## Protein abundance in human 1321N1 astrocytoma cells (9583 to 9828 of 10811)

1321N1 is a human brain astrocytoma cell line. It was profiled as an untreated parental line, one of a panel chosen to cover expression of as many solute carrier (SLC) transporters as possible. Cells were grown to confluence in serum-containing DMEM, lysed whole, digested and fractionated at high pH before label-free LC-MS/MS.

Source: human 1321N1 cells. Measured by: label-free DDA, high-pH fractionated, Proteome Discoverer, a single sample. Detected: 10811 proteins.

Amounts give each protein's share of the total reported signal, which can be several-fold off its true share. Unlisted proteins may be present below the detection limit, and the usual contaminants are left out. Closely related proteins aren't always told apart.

| symbol | abundance (ppm) |
| --- | --- |
| ZNF703 | 0.42 |
| CILP2 | 0.42 |
| CES3 | 0.42 |
| RNF170 | 0.42 |
| XKR8 | 0.42 |
| PRLR | 0.42 |
| GPC4 | 0.42 |
| TET1 | 0.42 |
| SGCD | 0.42 |
| SESN3 | 0.42 |
| AMH | 0.42 |
| F10 | 0.42 |
| MARVELD3 | 0.42 |
| ABHD18 | 0.42 |
| CCDC106 | 0.42 |
| ALG14 | 0.41 |
| PIF1 | 0.41 |
| VGLL1 | 0.41 |
| FAM171A2 | 0.41 |
| RGL1 | 0.41 |
| SLC39A8 | 0.41 |
| SH3TC1 | 0.41 |
| FSD1L | 0.41 |
| CCDC112 | 0.41 |
| SLITRK5 | 0.41 |
| CSKMT | 0.41 |
| PON1 | 0.41 |
| CTDSPL | 0.41 |
| CHN2 | 0.41 |
| ADCK5 | 0.4 |
| NKX2-4 | 0.4 |
| OAF | 0.4 |
| KCNB2 | 0.4 |
| PNPLA4 | 0.4 |
| VTCN1 | 0.4 |
| TRPV4 | 0.4 |
| INAVA | 0.4 |
| ADH1C | 0.4 |
| TC2N | 0.4 |
| ARMCX1 | 0.4 |
| ZNF417 | 0.4 |
| SOX21 | 0.4 |
| TXLNB | 0.4 |
| CHIC2 | 0.4 |
| SLC1A3 | 0.4 |
| PRKCH | 0.4 |
| ZNF304 | 0.4 |
| ZNF101 | 0.39 |
| MYPN | 0.39 |
| SALL1 | 0.39 |
| SDHAF1 | 0.39 |
| CEP15 | 0.39 |
| NPHP1 | 0.39 |
| SMOC2 | 0.39 |
| HAGHL | 0.39 |
| ZNF710 | 0.39 |
| ZNF664 | 0.39 |
| ANGPTL5 | 0.39 |
| LIMD2 | 0.39 |
| LEPROTL1 | 0.39 |
| TMEM164 | 0.39 |
| HOMEZ | 0.38 |
| HNF1A | 0.38 |
| ZSWIM1 | 0.38 |
| PRKCZ | 0.38 |
| SPATA2L | 0.38 |
| GLB1L2 | 0.38 |
| NLRP1 | 0.38 |
| SIDT2 | 0.38 |
| ZNF92 | 0.38 |
| ONECUT2 | 0.38 |
| C1QTNF2 | 0.38 |
| SPIN3 | 0.38 |
| PLCL1 | 0.38 |
| ADGRG2 | 0.38 |
| DYRK1B | 0.38 |
| ADAMTS17 | 0.38 |
| RWDD3 | 0.38 |
| HCN4 | 0.38 |
| BCDIN3D | 0.38 |
| HGSNAT | 0.38 |
| FAM200A | 0.38 |
| SFRP1 | 0.38 |
| CSGALNACT1 | 0.38 |
| OSBPL7 | 0.38 |
| TMC4 | 0.38 |
| DLGAP1 | 0.37 |
| SLX4IP | 0.37 |
| COMTD1 | 0.37 |
| BICDL2 | 0.37 |
| ENOX2 | 0.37 |
| PLEKHS1 | 0.37 |
| ODAD2 | 0.37 |
| GLB1L | 0.37 |
| PGBD1 | 0.37 |
| ABHD2 | 0.37 |
| RASSF4 | 0.37 |
| CHPT1 | 0.37 |
| ALS2CL | 0.37 |
| TMTC4 | 0.37 |
| RRAGD | 0.37 |
| TMEM161A | 0.37 |
| SERPINI1 | 0.37 |
| SH2B2 | 0.37 |
| SHROOM4 | 0.37 |
| EML5 | 0.36 |
| HIGD1A | 0.36 |
| VAMP5 | 0.36 |
| SORCS2 | 0.36 |
| APOBEC3F | 0.36 |
| PLVAP | 0.36 |
| TMEM94 | 0.36 |
| ZXDB | 0.36 |
| OGFRL1 | 0.36 |
| ZNF597 | 0.36 |
| QPCT | 0.36 |
| OGN | 0.36 |
| HSD17B14 | 0.36 |
| IRX3 | 0.36 |
| EGLN2 | 0.36 |
| ZNF548 | 0.36 |
| RAD52 | 0.36 |
| SUSD6 | 0.35 |
| ZNF426 | 0.35 |
| BSCL2 | 0.35 |
| ZBTB39 | 0.35 |
| CTNNBIP1 | 0.35 |
| ZNF362 | 0.35 |
| ATXN7L2 | 0.35 |
| ZNF12 | 0.35 |
| NDRG4 | 0.35 |
| KLHL14 | 0.35 |
| ABCA7 | 0.35 |
| SYT14 | 0.35 |
| ZNF70 | 0.35 |
| CT55 | 0.35 |
| EFEMP1 | 0.35 |
| HENMT1 | 0.35 |
| TTBK2 | 0.35 |
| DGCR6L | 0.35 |
| RIT1 | 0.35 |
| AKIRIN1 | 0.35 |
| PXMP4 | 0.35 |
| EN1 | 0.35 |
| PRELID1 | 0.35 |
| STK33 | 0.35 |
| ST6GALNAC3 | 0.34 |
| MPZL3 | 0.34 |
| PRUNE2 | 0.34 |
| SMIM26 | 0.34 |
| TFR2 | 0.34 |
| DQX1 | 0.34 |
| PPM1K | 0.34 |
| CAPN9 | 0.34 |
| NAIF1 | 0.34 |
| WNT6 | 0.34 |
| ELF3 | 0.34 |
| CYP4F2 | 0.34 |
| ZNF613 | 0.34 |
| ZNF536 | 0.34 |
| ST3GAL6 | 0.34 |
| UBE2W | 0.34 |
| FXYD6 | 0.34 |
| ZNF780A | 0.34 |
| MYO1A | 0.34 |
| LMBR1 | 0.34 |
| LYSMD4 | 0.34 |
| OSGIN1 | 0.34 |
| ARMCX4 | 0.34 |
| CARD6 | 0.34 |
| SLC25A30 | 0.34 |
| ZNF765 | 0.33 |
| PLA2G6 | 0.33 |
| FGFR3 | 0.33 |
| TFEB | 0.33 |
| AMER1 | 0.33 |
| LINS1 | 0.33 |
| DNAJC18 | 0.33 |
| CXCL16 | 0.33 |
| ZNF713 | 0.33 |
| KLK5 | 0.33 |
| MKNK2 | 0.33 |
| TYR | 0.33 |
| DNAJC30 | 0.33 |
| FZD1 | 0.33 |
| CELSR3 | 0.33 |
| N4BP3 | 0.33 |
| ZBTB45 | 0.33 |
| ZNF749 | 0.33 |
| CEP72 | 0.33 |
| CD40 | 0.33 |
| APBA1 | 0.33 |
| DNAJC25 | 0.32 |
| KANK4 | 0.32 |
| DBP | 0.32 |
| PGBD5 | 0.32 |
| SIX1 | 0.32 |
| MAF1 | 0.32 |
| ZKSCAN2 | 0.32 |
| PARP3 | 0.32 |
| PCOLCE2 | 0.32 |
| RNFT1 | 0.32 |
| ZFYVE28 | 0.32 |
| WTIP | 0.32 |
| SOX5 | 0.32 |
| DDX43 | 0.32 |
| MOSPD3 | 0.32 |
| DNAJC22 | 0.32 |
| USP46 | 0.32 |
| ACSL6 | 0.32 |
| GFI1 | 0.32 |
| FAAH2 | 0.32 |
| RMND5B | 0.32 |
| ERG28 | 0.32 |
| SULT1C2 | 0.32 |
| PIGP | 0.32 |
| ZKSCAN5 | 0.32 |
| FOXN3 | 0.32 |
| ARHGEF39 | 0.32 |
| CCDC178 | 0.32 |
| KCNQ1 | 0.32 |
| GMCL1 | 0.32 |
| COL10A1 | 0.32 |
| PLIN4 | 0.32 |
| CGRRF1 | 0.32 |
| PAMR1 | 0.32 |
| SH3YL1 | 0.31 |
| CDX2 | 0.31 |
| LFNG | 0.31 |
| SNPH | 0.31 |
| ZMYND19 | 0.31 |
| ANAPC16 | 0.31 |
| FAM117B | 0.31 |
| CXCL6 | 0.31 |
| OGDHL | 0.31 |
| MSANTD3 | 0.31 |
| ITGA10 | 0.31 |
| FAM89B | 0.31 |
| ZNF484 | 0.31 |
| LAMA2 | 0.31 |
| SLC37A1 | 0.31 |
| LOXL1 | 0.31 |
| EMB | 0.3 |
| MAPK6 | 0.3 |
| CYP2W1 | 0.3 |
| FREM2 | 0.3 |